Vacuolar protein sorting-associated protein 28 (VPS28), Saccharomyces cerevisiae [Q02767]

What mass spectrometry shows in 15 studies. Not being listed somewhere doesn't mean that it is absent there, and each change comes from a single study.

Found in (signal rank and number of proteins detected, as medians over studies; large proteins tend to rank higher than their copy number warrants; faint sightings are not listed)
  cultured cells  #2300 of 3800 (13 studies, middle half 2100 to 2600)

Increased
  42 °C for 60 min vs 25 °C, Hsf1-depleted Msn2/4-deleted cells [Saccharomyces cerevisiae cells]: 4.9x (n=3)
  37 °C for 60 min vs 25 °C, Hsf1-depleted Msn2/4-deleted cells [Saccharomyces cerevisiae cells]: 3.5x (n=3)

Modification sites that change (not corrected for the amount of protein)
  S132 phosphorylation (Q02767): nitrogen starvation vs exponential growth, wild type [Saccharomyces cerevisiae wild-type cells grown in synthetic dextrose complete medium]: 5.2x higher (n=6)